# Proteins co-purifying with HA-tagged Emit2 from conjugating Tetrahymena thermophila cells

During sexual reproduction (conjugation), the germline micronucleus of Tetrahymena transcribes much of its genome into noncoding RNA. This RNA helps mark transposable elements and other unwanted sequences for removal from the new somatic nucleus. Emit2 is one of two newly described factors that help bring the transcription Mediator complex into the micronucleus for this unusual program. Here HA-tagged Emit2 was immunoprecipitated from mating cells about three hours after mixing and compared with the same pull-down from untagged cells.

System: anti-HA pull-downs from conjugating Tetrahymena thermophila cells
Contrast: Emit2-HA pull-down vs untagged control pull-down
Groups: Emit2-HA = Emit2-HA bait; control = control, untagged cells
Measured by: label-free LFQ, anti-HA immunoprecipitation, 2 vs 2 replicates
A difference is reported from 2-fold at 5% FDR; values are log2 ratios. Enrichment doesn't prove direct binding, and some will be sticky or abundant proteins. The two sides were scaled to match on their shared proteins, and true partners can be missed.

Of 888 proteins compared, 16 were enriched.

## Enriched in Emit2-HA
Uncharacterized protein (TTHERM_01055420): +11.7, 2/2 agree; RNase III protein Dcl1p (TTHERM_00284230): +11.6, 2/2 agree; Uncharacterized protein (TTHERM_00039000): +9.1, 2/2 agree; Uncharacterized protein (TTHERM_00670380): +7.9, 2/2 agree; Tetrahymena thermophila SB210 MAC (JCVI) hypothetical protein (586 aa) (TTHERM_01014520): +7.7, 2/2 agree; Uncharacterized protein (TTHERM_00691210): +7.3, 2/2 agree; Uncharacterized protein (TTHERM_00657539): +7.2, 2/2 agree; Uncharacterized protein (TTHERM_00028490): +7.2, 2/2 agree; Uncharacterized protein (TTHERM_00490630): +7.1, 2/2 agree; Uncharacterized protein (TTHERM_00752180): +7.1, 2/2 agree; of RNA polymerase II transcription subunit, putative (TTHERM_00355460): +6.9, 2/2 agree; Uncharacterized protein (TTHERM_00444720): +6.9, 2/2 agree; Uncharacterized protein (TTHERM_00147570): +6.7, 2/2 agree; Uncharacterized protein (TTHERM_000922939): +6.0, 2/2 agree; Uncharacterized protein (TTHERM_01002760): +5.9, 2/2 agree; Uncharacterized protein (TTHERM_00780600): +5.9, 2/2 agree.

Alongside the bait, the most enriched partners include the Dicer-like ribonuclease Dcl1p, which cuts micronuclear noncoding RNA into small scan RNAs. A Mediator subunit of RNA polymerase II transcription is also enriched, fitting a link between Emit2 and Mediator. Most other enriched proteins are unannotated hypothetical proteins known only by their gene identifiers.